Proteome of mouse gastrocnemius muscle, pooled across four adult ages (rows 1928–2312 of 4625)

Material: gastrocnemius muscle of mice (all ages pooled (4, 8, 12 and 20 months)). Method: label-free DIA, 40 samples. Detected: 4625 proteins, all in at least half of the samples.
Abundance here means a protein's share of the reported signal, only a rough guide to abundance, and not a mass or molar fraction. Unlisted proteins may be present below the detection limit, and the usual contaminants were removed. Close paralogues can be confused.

Gene	Accession	Description	Abundance (ppm)	Found in
Mrps34	Q9JIK9	Small ribosomal subunit protein mS34	15	40/40
Sart3	Q9JLI8	Spliceosome associated factor 3, U4/U6 recycling protein	15	37/40
Gss	P51855	Glutathione synthetase	15	40/40
Nudt6	Q8CH40	Nucleoside diphosphate-linked moiety X motif 6	15	40/40
Rbmx	Q9WV02	RNA-binding motif protein, X chromosome	15	40/40
Iqgap1	Q9JKF1	Ras GTPase-activating-like protein IQGAP1	15	40/40
Fnta	Q61239	Protein farnesyltransferase/geranylgeranyltransferase type-1 subunit alpha	15	40/40
Spcs2	Q9CYN2	Signal peptidase complex subunit 2	15	40/40
Rraga	Q80X95	Ras-related GTP-binding protein A	15	40/40
Polr2b	Q8CFI7	DNA-directed RNA polymerase II subunit RPB2	15	38/40
1600014C10Rik	A0A0U1RNT4	RIKEN cDNA 1600014C10 gene	15	40/40
Adi1	Q99JT9	Acireductone dioxygenase	15	40/40
Gpcpd1	Q8C0L9	Glycerophosphocholine phosphodiesterase GPCPD1	15	40/40
Itgae	Q60677	Integrin alpha-E	15	39/40
Apex1	P28352	DNA repair nuclease/redox regulator APEX1	15	40/40
Lin7c	O88952	Protein lin-7 homolog C	15	40/40
Elmod2	Q8BGF6	ELMO domain-containing protein 2	15	39/40
Nup205	A0A0J9YUD5	Nucleoporin 205	15	40/40
Traf3ip3	Q8C0G2	TRAF3-interacting JNK-activating modulator	15	38/40
Chordc1	Q9D1P4	Cysteine and histidine-rich domain-containing protein 1	15	40/40
Carns1	Q6ZPS2	Carnosine synthase 1	15	40/40
Snx2	Q9CWK8	Sorting nexin-2	15	40/40
Serping1	P97290	Plasma protease C1 inhibitor	15	40/40
Igkv4-57	A0A0A6YYE7	Immunoglobulin kappa variable 4-57	15	39/40
Rab21	P35282	Ras-related protein Rab-21	15	40/40
Scarb2	O35114	Lysosome membrane protein 2	15	40/40
Edf1	Q9JMG1	Endothelial differentiation-related factor 1	15	40/40
Tor1aip1	Q921T2	Torsin-1A-interacting protein 1	15	40/40
Emc6	Q9CQW0	ER membrane protein complex subunit 6	15	39/40
Minpp1	Q9Z2L6	Multiple inositol polyphosphate phosphatase 1	15	40/40
Tmsb4x	P20065	Thymosin beta-4	15	40/40
Echdc3	Q9D7J9	Enoyl-CoA hydratase domain-containing protein 3, mitochondrial	15	40/40
Pls3	Q99K51	Plastin-3	15	40/40
Dhodh	O35435	Dihydroorotate dehydrogenase (quinone), mitochondrial	15	40/40
Cand1	Q6ZQ38	Cullin-associated NEDD8-dissociated protein 1	15	40/40
Erlin2	Q8BFZ9	Erlin-2	15	40/40
Stk38	Q91VJ4	Serine/threonine-protein kinase 38	15	40/40
Kera	O35367	Keratocan	15	40/40
Txndc5	Q91W90	Thioredoxin domain-containing protein 5	15	40/40
Hmgcs2	P54869	Hydroxymethylglutaryl-CoA synthase, mitochondrial	14	36/40
Rap1gds1	E9Q912	Rap1 GTPase-GDP dissociation stimulator 1	14	40/40
Nid2	O88322	Nidogen-2	14	40/40
Ccdc134	Q8C7V8	Coiled-coil domain-containing protein 134	14	40/40
Adprhl1	Q8BGK2	Inactive ADP-ribosyltransferase ARH2	14	40/40
Snrpf	P62307	Small nuclear ribonucleoprotein F	14	40/40
Rock2	P70336	Rho-associated protein kinase 2	14	40/40
Mapk9	Q9WTU6	Mitogen-activated protein kinase 9	14	40/40
Samhd1	Q60710	Deoxynucleoside triphosphate triphosphohydrolase SAMHD1	14	40/40
Marcks	P26645	Myristoylated alanine-rich C-kinase substrate	14	40/40
Amy1	P00687	Alpha-amylase 1	14	40/40
Mri1	Q9CQT1	Methylthioribose-1-phosphate isomerase	14	40/40
Napg	Q9CWZ7	Gamma-soluble NSF attachment protein	14	40/40
Arg1	Q61176	Arginase-1	14	33/40
Hnrnpdl	Q9Z130	Heterogeneous nuclear ribonucleoprotein D-like	14	40/40
Fubp1	Q91WJ8	Far upstream element-binding protein 1	14	40/40
Hnrnpa0	Q9CX86	Heterogeneous nuclear ribonucleoprotein A0	14	40/40
Coa7	Q921H9	Cytochrome c oxidase assembly factor 7	14	40/40
Plin3	Q9DBG5	Perilipin-3	14	40/40
Slc25a10	Q9QZD8	Mitochondrial dicarboxylate carrier	14	40/40
Strn3	Q9ERG2	Striatin-3	14	40/40
Mrpl21	Q9D1N9	Large ribosomal subunit protein bL21m	14	40/40
Slc4a1	P04919	Band 3 anion transport protein	14	40/40
Marchf5	Q3KNM2	E3 ubiquitin-protein ligase MARCHF5	14	40/40
G6pdx	Q00612	Glucose-6-phosphate 1-dehydrogenase X	14	40/40
Pde6d	O55057	Retinal rod rhodopsin-sensitive cGMP 3',5'-cyclic phosphodiesterase subunit delta	14	40/40
Lhpp	Q9D7I5	Phospholysine phosphohistidine inorganic pyrophosphate phosphatase	14	40/40
Ppm1a	P49443	Protein phosphatase 1A	14	40/40
Lsm3	P62311	U6 snRNA-associated Sm-like protein LSm3	14	40/40
Anp32e	P97822	Acidic leucine-rich nuclear phosphoprotein 32 family member E	14	40/40
Prob1	A0A087WR45	Proline-rich basic protein 1	14	40/40
Dpysl3	Q62188	Dihydropyrimidinase-related protein 3	14	40/40
Nup155	Q99P88	Nuclear pore complex protein Nup155	14	40/40
Tmed7	D3YZZ5	Transmembrane p24-trafficking protein 7	14	40/40
Tppp	Q7TQD2	Tubulin polymerization-promoting protein	14	40/40
Nefh	P19246	Neurofilament heavy polypeptide	14	40/40
Mcam	Q8R2Y2	Cell surface glycoprotein MUC18	14	40/40
Nucb1	Q02819	Nucleobindin-1	14	40/40
Pigu	Q8K358	GPI-anchor transamidase component PIGU	14	28/40
Mob4	Q6PEB6	MOB-like protein phocein	14	40/40
Stat1	P42225	Signal transducer and activator of transcription 1	14	40/40
Shmt2	Q9CZN7	Serine hydroxymethyltransferase, mitochondrial	14	40/40
Abcd3	P55096	ATP-binding cassette sub-family D member 3	14	40/40
Ado	Q6PDY2	2-aminoethanethiol dioxygenase	14	40/40
Hint3	Q9CPS6	Adenosine 5'-monophosphoramidase HINT3	14	40/40
Nmt1	O70310	Glycylpeptide N-tetradecanoyltransferase 1	14	40/40
Iqub	Q8CDK3	IQ motif and ubiquitin-like domain-containing protein	14	40/40
Ca1	P13634	Carbonic anhydrase 1	14	40/40
Csnk1a1	Q8BK63	Casein kinase I isoform alpha	14	40/40
Adh7	Q64437	All-trans-retinol dehydrogenase [NAD(+)] ADH7	14	37/40
Incenp	Q9WU62	Inner centromere protein	14	40/40
Osbpl1a	Q91XL9	Oxysterol-binding protein-related protein 1	14	40/40
Fdps	Q920E5	Farnesyl pyrophosphate synthase	14	40/40
Clpx	Q9JHS4	ATP-dependent clpX-like chaperone, mitochondrial	14	40/40
Sorbs3	Q9R1Z8	Vinexin	14	40/40
Gm56451	A0A338P6I9	Predicted gene, 56451	14	40/40
Myh7b	A2AQP0	Myosin-7B	14	40/40
Pfdn4	E9Q6U4	Prefoldin subunit 4	14	40/40
Gmps	Q3THK7	GMP synthase [glutamine-hydrolyzing]	14	40/40
Dlg1	Q811D0	Disks large homolog 1	14	40/40
Dctn5	Q9QZB9	Dynactin subunit 5	14	40/40
Igkv3-7	A0A075B5N9	Immunoglobulin kappa variable 3-7	14	40/40
Tomm5	B1AXP6	Mitochondrial import receptor subunit TOM5 homolog	14	40/40
Agr2	O88312	Anterior gradient protein 2 homolog	14	25/40
Ssb	P32067	Lupus La protein homolog	14	40/40
Nlrx1	Q3TL44	NLR family member X1	14	40/40
Slc25a51	Q5HZI9	Mitochondrial nicotinamide adenine dinucleotide transporter SLC25A51	14	40/40
Dnaja1	P63037	DnaJ homolog subfamily A member 1	14	40/40
Ap2s1	P62743	AP-2 complex subunit sigma	14	40/40
Ptpn11	P35235	Tyrosine-protein phosphatase non-receptor type 11	14	40/40
Bcs1l	Q9CZP5	Mitochondrial chaperone BCS1	14	40/40
Vamp5	Q9Z2P8	Vesicle-associated membrane protein 5	14	40/40
Adhfe1	Q8R0N6	Hydroxyacid-oxoacid transhydrogenase, mitochondrial	14	40/40
Cd151	O35566	CD151 antigen	13	40/40
Fxn	O35943	Frataxin, mitochondrial	13	40/40
Snf8	Q9CZ28	Vacuolar-sorting protein SNF8	13	40/40
Myo15b	A0A1Y7VNG3	Myosin XVB	13	28/40
Parp3	Q3ULW8	Protein mono-ADP-ribosyltransferase PARP3	13	40/40
Luc7l3	Q5SUF2	Luc7-like protein 3	13	40/40
Flad1	Q8R123	FAD synthase	13	40/40
Trappc2	Q9CQP2	Trafficking protein particle complex subunit 2	13	40/40
Ube2f	Q9CY34	NEDD8-conjugating enzyme UBE2F	13	40/40
Lsm2	O35900	U6 snRNA-associated Sm-like protein LSm2	13	40/40
Atp6v0d1	P51863	V-type proton ATPase subunit d 1	13	40/40
Caprin1	Q60865	Caprin-1	13	40/40
Sec61a1	P61620	Protein transport protein Sec61 subunit alpha isoform 1	13	36/40
Cyp2c65	Q148B1	Cytochrome P450, family 2, subfamily c, polypeptide 65	13	40/40
Mycbp	Q9EQS3	c-Myc-binding protein	13	40/40
Deptor	Q570Y9	DEP domain-containing mTOR-interacting protein	13	40/40
Psph	Q99LS3	Phosphoserine phosphatase	13	40/40
Cacna2d2	Q6PHS9	Voltage-dependent calcium channel subunit alpha-2/delta-2	13	40/40
Tomm40	Q9QYA2	Mitochondrial import receptor subunit TOM40 homolog	13	40/40
Nudc	O35685	Nuclear migration protein nudC	13	40/40
Lars1	Q8BMJ2	Leucine--tRNA ligase, cytoplasmic	13	40/40
Pam16	Q9CQV1	Mitochondrial import inner membrane translocase subunit TIM16	13	40/40
Chp1	P61022	Calcineurin B homologous protein 1	13	40/40
Cryl1	Q99KP3	Lambda-crystallin homolog	13	40/40
Tmem38b	Q9DAV9	Trimeric intracellular cation channel type B	13	40/40
Oxsm	Q9D404	3-oxoacyl-[acyl-carrier-protein] synthase, mitochondrial	13	40/40
Vps16	Q920Q4	Vacuolar protein sorting-associated protein 16 homolog	13	39/40
Upf1	Q9EPU0	Regulator of nonsense transcripts 1	13	40/40
Sema3c	Q62181	Semaphorin-3C	13	40/40
Srp54	P14576	Signal recognition particle subunit SRP54	13	40/40
Lyrm4	Q8K215	LYR motif-containing protein 4	13	40/40
Thy1	P01831	Thy-1 membrane glycoprotein	13	40/40
Ear6	Q923L7	Ear6 protein	13	40/40
Ccdc43	Q9CR29	Coiled-coil domain-containing protein 43	13	40/40
Ubr4	A2AN08	E3 ubiquitin-protein ligase UBR4	13	40/40
Usp4	P35123	Ubiquitin carboxyl-terminal hydrolase 4	13	40/40
Acsl3	Q9CZW4	Fatty acid CoA ligase Acsl3	13	40/40
Pgm3	Q9CYR6	Phosphoacetylglucosamine mutase	13	40/40
Ncln	Q8VCM8	BOS complex subunit NCLN	13	40/40
Arf4	P61750	ADP-ribosylation factor 4	13	40/40
Pin4	Q9CWW6	Peptidyl-prolyl cis-trans isomerase NIMA-interacting 4	13	40/40
Aldh9a1	Q9JLJ2	4-trimethylaminobutyraldehyde dehydrogenase	13	40/40
Polr2m	A0A3B2WBC6	DNA-directed RNA polymerase II subunit GRINL1A	13	40/40
Pgrmc1	O55022	Membrane-associated progesterone receptor component 1	13	38/40
Ctsc	P97821	Dipeptidyl peptidase 1	13	40/40
Ube2g1	P62254	Ubiquitin-conjugating enzyme E2 G1	13	40/40
Pbdc1	Q9D0B6	Protein PBDC1	13	40/40
Steap4	Q923B6	Metalloreductase STEAP4	13	40/40
Cfb	P04186	Complement factor B	13	40/40
Gorasp2	Q99JX3	Golgi reassembly-stacking protein 2	13	40/40
Igkv10-95	A0A075B5L0	Immunoglobulin kappa variable 10-95	13	40/40
Mapk3	Q63844	Mitogen-activated protein kinase 3	13	40/40
Eif3i	Q9QZD9	Eukaryotic translation initiation factor 3 subunit I	13	40/40
Ppp1r1a	Q9ERT9	Protein phosphatase 1 regulatory subunit 1A	13	40/40
Popdc1	Q9ES83	Popeye domain-containing protein 1	13	40/40
Nt5c1a	A3KFX0	Cytosolic 5'-nucleotidase 1A	13	40/40
Enoph1	Q8BGB7	Enolase-phosphatase E1	13	40/40
Ubqln4	Q99NB8	Ubiquilin-4	13	40/40
Arhgdib	Q61599	Rho GDP-dissociation inhibitor 2	13	40/40
Phka2	Q8BWJ3	Phosphorylase b kinase regulatory subunit alpha, liver isoform	13	37/40
Mrpl39	Q9JKF7	Large ribosomal subunit protein mL39	13	40/40
Smdt1	Q9DB10	Essential MCU regulator, mitochondrial	13	40/40
Itih2	Q61703	Inter-alpha-trypsin inhibitor heavy chain H2	13	40/40
Dnajb5	O89114	DnaJ homolog subfamily B member 5	13	40/40
Ctsz	Q9WUU7	Cathepsin Z	13	40/40
Nos1	Q9Z0J4	Nitric oxide synthase 1	13	40/40
Ubap2l	Q80X50	Ubiquitin-associated protein 2-like	13	40/40
Retn	Q99P87	Resistin	13	37/40
Rfk	Q8CFV9	Riboflavin kinase	13	40/40
Gmppb	Q8BTZ7	Mannose-1-phosphate guanylyltransferase catalytic subunit beta	13	40/40
Pgm2l1	Q8CAA7	Glucose 1,6-bisphosphate synthase	13	40/40
Nceh1	Q8BLF1	Neutral cholesterol ester hydrolase 1	13	40/40
Lrrc47	Q505F5	Leucine-rich repeat-containing protein 47	13	40/40
Snrpc	Q62241	U1 small nuclear ribonucleoprotein C	13	40/40
Mettl21c	Q8BLU2	Protein-lysine methyltransferase METTL21C	13	40/40
Dnm3	Q8BZ98	Dynamin-3	13	32/40
Mrps16	Q9CPX7	Small ribosomal subunit protein bS16m	13	40/40
Sorbs1	Q62417	Sorbin and SH3 domain-containing protein 1	13	40/40
Tomm20	Q9DCC8	Mitochondrial import receptor subunit TOM20 homolog	13	36/40
Gnpda1	O88958	Glucosamine-6-phosphate deaminase 1	13	40/40
Map2k2	Q63932	Dual specificity mitogen-activated protein kinase kinase 2	13	40/40
Ddah2	Q99LD8	Putative hydrolase DDAH2	13	40/40
Zbtb8os	Q505B7	Protein archease	13	40/40
Hp1bp3	Q3TEA8	Heterochromatin protein 1-binding protein 3	13	40/40
Sec13	Q9D1M0	Protein SEC13 homolog	13	40/40
Akt1s1	Q9D1F4	Proline-rich AKT1 substrate 1	13	40/40
Cd200	O54901	OX-2 membrane glycoprotein	13	40/40
Lgalsl	Q8VED9	Galectin-related protein	13	40/40
Picalm	Q7M6Y3	Phosphatidylinositol-binding clathrin assembly protein	13	40/40
Setd3	Q91WC0	Actin-histidine N-methyltransferase	12	40/40
Pnpo	Q91XF0	Pyridoxine-5'-phosphate oxidase	12	40/40
Hspa12b	Q9CZJ2	Heat shock 70 kDa protein 12B	12	40/40
Tmx1	Q8VBT0	Thioredoxin-related transmembrane protein 1	12	40/40
Nrap	Q80XB4	Nebulin-related-anchoring protein	12	40/40
Eif4e3	Q9DBB5	Eukaryotic translation initiation factor 4E type 3	12	40/40
Etfrf1	Q91V16	Electron transfer flavoprotein regulatory factor 1	12	40/40
Mesd	Q9ERE7	LRP chaperone MESD	12	40/40
Ptcd3	Q14C51	Small ribosomal subunit protein mS39	12	40/40
Ube3a	O08759	Ubiquitin-protein ligase E3A	12	40/40
Snrpg	P62309	Small nuclear ribonucleoprotein G	12	40/40
Paip1	Q8VE62	Polyadenylate-binding protein-interacting protein 1	12	40/40
Cd34	Q64314	Hematopoietic progenitor cell antigen CD34	12	40/40
Hmgn2	P09602	Non-histone chromosomal protein HMG-17	12	40/40
Myadm	O35682	Myeloid-associated differentiation marker	12	40/40
Srpk3	Q9Z0G2	SRSF protein kinase 3	12	40/40
Pdk1	Q8BFP9	[Pyruvate dehydrogenase (acetyl-transferring)] kinase isozyme 1, mitochondrial	12	40/40
Gaa	P70699	Lysosomal alpha-glucosidase	12	40/40
Bles03	Q8VD62	UPF0696 protein C11orf68 homolog	12	40/40
Erp29	P57759	Endoplasmic reticulum resident protein 29	12	40/40
Stx7	O70439	Syntaxin-7	12	40/40
Ccdc25	Q78PG9	Coiled-coil domain-containing protein 25	12	40/40
Clic4	Q9QYB1	Chloride intracellular channel protein 4	12	40/40
Map7d1	A2AJI0	MAP7 domain-containing protein 1	12	40/40
Coro7	Q9D2V7	Coronin-7	12	40/40
Alpl	P09242	Alkaline phosphatase, tissue-nonspecific isozyme	12	40/40
Smtnl1	Q99LM3	Smoothelin-like protein 1	12	40/40
Acy3	Q91XE4	N-acyl-aromatic-L-amino acid amidohydrolase (carboxylate-forming)	12	40/40
Chchd7	Q8K2Q5	Coiled-coil-helix-coiled-coil-helix domain-containing protein 7	12	40/40
Bhmt	O35490	Betaine--homocysteine S-methyltransferase 1	12	36/40
Faf1	P54731	FAS-associated factor 1	12	40/40
Lamtor1	Q9CQ22	Ragulator complex protein LAMTOR1	12	40/40
Aldh3a2	P47740	Aldehyde dehydrogenase family 3 member A2	12	40/40
Snu13	Q9D0T1	NHP2-like protein 1	12	40/40
Emc3	Q99KI3	ER membrane protein complex subunit 3	12	40/40
Ucp3	P56501	Putative mitochondrial transporter UCP3	12	40/40
Ghitm	Q91VC9	Growth hormone-inducible transmembrane protein	12	40/40
Arcn1	Q5XJY5	Coatomer subunit delta	12	40/40
Mrpl9	Q99N94	Large ribosomal subunit protein bL9m	12	40/40
C1qtnf9	Q4ZJN1	Complement C1q and tumor necrosis factor-related protein 9	12	38/40
Bzw1	Q9CQC6	eIF5-mimic protein 2	12	40/40
Rab12	P35283	Ras-related protein Rab-12	12	40/40
Pde4d	Q01063	3',5'-cyclic-AMP phosphodiesterase 4D	12	40/40
Tnmd	Q9EP64	Tenomodulin	12	39/40
Clasp1	Q80TV8	CLIP-associating protein 1	12	40/40
Dnah2	P0C6F1	Dynein axonemal heavy chain 2	12	40/40
4931406C07Rik	A0A1L1SSF8	RIKEN cDNA 4931406C07 gene	12	40/40
Ano10	Q8BH79	Anoctamin-10	12	40/40
Clic1	Q9Z1Q5	Chloride intracellular channel protein 1	12	40/40
Rcn2	Q8BP92	Reticulocalbin-2	12	40/40
Irgq	Q8VIM9	Immunity-related GTPase family Q protein	12	39/40
Purb	O35295	Transcriptional regulator protein Pur-beta	12	40/40
Ate1	Q9Z2A5	Arginyl-tRNA--protein transferase 1	12	40/40
Spag9	Q58A65	C-Jun-amino-terminal kinase-interacting protein 4	12	40/40
Prph	P15331	Peripherin	12	40/40
Pik3cb	Q8BTI9	Phosphatidylinositol 4,5-bisphosphate 3-kinase catalytic subunit beta isoform	12	40/40
Arpc1b	Q9WV32	Actin-related protein 2/3 complex subunit 1B	12	40/40
Cotl1	Q9CQI6	Coactosin-like protein	12	40/40
Wdr77	Q99J09	Methylosome protein WDR77	12	40/40
Rgn	Q64374	Regucalcin	12	32/40
Lrp1	Q91ZX7	Prolow-density lipoprotein receptor-related protein 1	12	40/40
Xpo1	Q6P5F9	Exportin-1	12	40/40
Ttc19	Q8CC21	Tetratricopeptide repeat protein 19, mitochondrial	12	40/40
Msrb2	Q78J03	Methionine-R-sulfoxide reductase B2, mitochondrial	12	40/40
Skic8	Q9ERF3	Superkiller complex protein 8	12	40/40
Eif5b	Q05D44	Eukaryotic translation initiation factor 5B	12	40/40
Qrsl1	Q9CZN8	Glutamyl-tRNA(Gln) amidotransferase subunit A, mitochondrial	12	40/40
Emd	O08579	Emerin	12	40/40
Acat2	Q8CAY6	Acetyl-CoA acetyltransferase, cytosolic	12	40/40
Armc1	Q9D7A8	Armadillo repeat-containing protein 1	12	40/40
Stambp	Q9CQ26	STAM-binding protein	12	38/40
Srpra	Q9DBG7	Signal recognition particle receptor subunit alpha	12	40/40
Khsrp	Q3U0V1	Far upstream element-binding protein 2	12	40/40
Iglc1	A0A0G2JE99	Immunoglobulin lambda constant 1	12	40/40
Hnrnpul2	Q00PI9	Heterogeneous nuclear ribonucleoprotein U-like protein 2	12	40/40
Dffa	O54786	DNA fragmentation factor subunit alpha	12	40/40
Tiprl	Q8BH58	TIP41-like protein	12	40/40
Bbs1	Q3V3N7	BBSome complex member BBS1	12	40/40
Reep1	Q8BGH4	Receptor expression-enhancing protein 1	12	40/40
Coa3	Q9D2R6	Cytochrome c oxidase assembly factor 3 homolog, mitochondrial	12	40/40
Mrpl58	Q8R035	Large ribosomal subunit protein mL62	12	40/40
Emc7	Q9EP72	Endoplasmic reticulum membrane protein complex subunit 7	12	40/40
Aadac	Q99PG0	Arylacetamide deacetylase	11	34/40
Rbp4	Q00724	Retinol-binding protein 4	11	39/40
Clcc1	Q99LI2	Chloride channel CLIC-like protein 1	11	39/40
Hnrnph2	P70333	Heterogeneous nuclear ribonucleoprotein H2	11	40/40
Atp2b4	Q6Q477	Plasma membrane calcium-transporting ATPase 4	11	40/40
Mrpl41	Q9CQN7	Large ribosomal subunit protein mL41	11	40/40
Lsm7	Q9CQQ8	U6 snRNA-associated Sm-like protein LSm7	11	39/40
Mtres1	Q9CQF4	Mitochondrial transcription rescue factor 1	11	40/40
Sh3glb1	Q9JK48	Endophilin-B1	11	40/40
Bin2	D3Z6Q9	Bridging integrator 2	11	38/40
Akr1c14	Q91WT7	3-alpha-hydroxysteroid dehydrogenase type 1	11	40/40
Ctsh	P49935	Pro-cathepsin H	11	40/40
Tspo	P50637	Translocator protein	11	40/40
Pycard	Q9EPB4	Apoptosis-associated speck-like protein containing a CARD	11	36/40
Tmed1	Q3V009	Transmembrane emp24 domain-containing protein 1	11	40/40
Dcaf6	Q9DC22	DDB1- and CUL4-associated factor 6	11	40/40
Itga6	Q61739	Integrin alpha-6	11	40/40
Eif3m	Q99JX4	Eukaryotic translation initiation factor 3 subunit M	11	40/40
Cystm1	Q8K353	Cysteine-rich and transmembrane domain-containing protein 1	11	38/40
Serpind1	P49182	Heparin cofactor 2	11	40/40
Rbm24	D3Z4I3	RNA-binding protein 24	11	40/40
Itsn1	Q9Z0R4	Intersectin-1	11	40/40
Stxbp3	Q60770	Syntaxin-binding protein 3	11	40/40
Gm11639	A0A1D5RLM8	Predicted gene 11639	11	36/40
Ttll12	Q3UDE2	Tubulin--tyrosine ligase-like protein 12	11	40/40
Fam210a	Q8BGY7	Protein FAM210A	11	40/40
Emc4	Q9CZX9	ER membrane protein complex subunit 4	11	40/40
Cnksr1	A2A9K7	Connector enhancer of kinase suppressor of Ras 1	11	40/40
Atg3	Q9CPX6	Ubiquitin-like-conjugating enzyme ATG3	11	40/40
Hnmt	Q91VF2	Histamine N-methyltransferase	11	40/40
Maip1	Q8BHE8	m-AAA protease-interacting protein 1, mitochondrial	11	40/40
Irgm1	Q60766	Immunity-related GTPase family M protein 1	11	40/40
Nck1	Q99M51	SH2/SH3 adapter protein Nck1	11	40/40
Apoc1	P34928	Apolipoprotein C-I	11	40/40
Gfm2	Q8R2Q4	Ribosome-releasing factor 2, mitochondrial	11	40/40
Cnn1	Q08091	Calponin-1	11	40/40
Ppp2r5d	Q7TNL5	Serine/threonine-protein phosphatase 2A 56 kDa regulatory subunit	11	40/40
Appl1	Q8K3H0	DCC-interacting protein 13-alpha	11	40/40
Dnajb12	Q9QYI4	DnaJ homolog subfamily B member 12	11	40/40
Mfn1	Q811U4	Mitofusin-1	11	40/40
Ap1g1	P22892	AP-1 complex subunit gamma-1	11	40/40
Acss2	Q9QXG4	Acetyl-coenzyme A synthetase, cytoplasmic	11	40/40
Dnajc3	Q91YW3	DnaJ homolog subfamily C member 3	11	40/40
Hsd17b12	O70503	Very-long-chain 3-oxoacyl-CoA reductase	11	40/40
Prg2	Q61878	Bone marrow proteoglycan	11	39/40
Higd1a	Q9JLR9	HIG1 domain family member 1A, mitochondrial	11	40/40
Them6	Q80ZW2	Protein THEM6	11	40/40
Mien1	Q9CQ86	Migration and invasion enhancer 1	11	36/40
Fbl	P35550	rRNA 2'-O-methyltransferase fibrillarin	11	40/40
Enpp4	Q8BTJ4	Bis(5'-adenosyl)-triphosphatase enpp4	11	40/40
Clint1	Q99KN9	Clathrin interactor 1	11	40/40
Lct	F8VPT3	Lactase	11	31/40
Vps28	Q9D1C8	Vacuolar protein sorting-associated protein 28 homolog	11	40/40
Cops7b	Q8BV13	COP9 signalosome complex subunit 7b	11	38/40
Clec3b	P43025	Tetranectin	11	40/40
Mrpl11	Q9CQF0	Large ribosomal subunit protein uL11m	11	40/40
Epn1	Q80VP1	Epsin-1	11	40/40
Alkbh3	Q8K1E6	Alpha-ketoglutarate-dependent dioxygenase alkB homolog 3	11	40/40
Mlf1	Q9QWV4	Myeloid leukemia factor 1	11	39/40
Carm1	Q9WVG6	Histone-arginine methyltransferase CARM1	11	40/40
Nop58	Q6DFW4	Nucleolar protein 58	11	40/40
Gpc1	Q9QZF2	Glypican-1	11	40/40
Ambp	Q07456	Protein AMBP	11	40/40
Limch1	Q3UH68	LIM and calponin homology domains-containing protein 1	11	40/40
Cope	O89079	Coatomer subunit epsilon	11	40/40
Selenof	Q9ERR7	Selenoprotein F	11	40/40
Supv3l1	Q80YD1	ATP-dependent RNA helicase SUPV3L1, mitochondrial	11	40/40
Tsfm	Q9CZR8	Elongation factor Ts, mitochondrial	11	40/40
Golt1b	Q9CR60	Vesicle transport protein GOT1B	11	40/40
Lsm6	P62313	U6 snRNA-associated Sm-like protein LSm6	11	40/40
Q8WUR0	Q8WUR0	Protein C19orf12 homolog	11	40/40
Fbln5	Q9WVH9	Fibulin-5	11	40/40
Ttc38	A3KMP2	Tetratricopeptide repeat protein 38	11	40/40
Mrpl23	O35972	Large ribosomal subunit protein uL23m	11	40/40
Eepd1	Q3TGW2	Endonuclease/exonuclease/phosphatase family domain-containing protein 1	11	40/40
Dsp	E9Q557	Desmoplakin	11	40/40
Ndrg1	Q62433	Protein NDRG1	11	40/40
Sra1	Q80VJ2	Steroid receptor RNA activator 1	11	40/40
Dhx9	O70133	ATP-dependent RNA helicase A	11	40/40
Gal3st4	E9Q7N6	Galactose-3-O-sulfotransferase 4	11	40/40
Afm	O89020	Afamin	11	40/40
Esyt2	Q3TZZ7	Extended synaptotagmin-2	11	40/40
Ecsit	Q9QZH6	Evolutionarily conserved signaling intermediate in Toll pathway, mitochondrial	11	40/40
Snx6	Q6P8X1	Sorting nexin-6	11	40/40
Pdxk	Q8K183	Pyridoxal kinase	11	40/40
U2af2	P26369	Splicing factor U2AF 65 kDa subunit	11	40/40
Sec62	Q8BU14	Translocation protein SEC62	11	40/40
Ppp2r3a	G3X9E8	Protein phosphatase 2, regulatory subunit B'', alpha	11	40/40
Psmg1	Q9JK23	Proteasome assembly chaperone 1	11	40/40
Mybbp1a	Q7TPV4	Myb-binding protein 1A	11	40/40
Nudcd2	Q9CQ48	NudC domain-containing protein 2	11	40/40
Ptp4a2	O70274	Protein tyrosine phosphatase type IVA 2	11	40/40
Ptp4a1	Q63739	Protein tyrosine phosphatase type IVA 1	11	40/40
Smpd2	O70572	Sphingomyelin phosphodiesterase 2	11	40/40
Oma1	Q9D8H7	Metalloendopeptidase OMA1, mitochondrial	11	40/40
Npc1	O35604	NPC intracellular cholesterol transporter 1	11	40/40
Supt5h	O55201	Transcription elongation factor SPT5	11	40/40
Mfap4	Q9D1H9	Microfibril-associated glycoprotein 4	11	40/40
Heatr5a	Q5PRF0	HEAT repeat-containing protein 5A	10	39/40
Coro1b	Q9WUM3	Coronin-1B	10	40/40
Usp7	Q6A4J8	Ubiquitin carboxyl-terminal hydrolase 7	10	40/40
Ube2i	P63280	SUMO-conjugating enzyme UBC9	10	40/40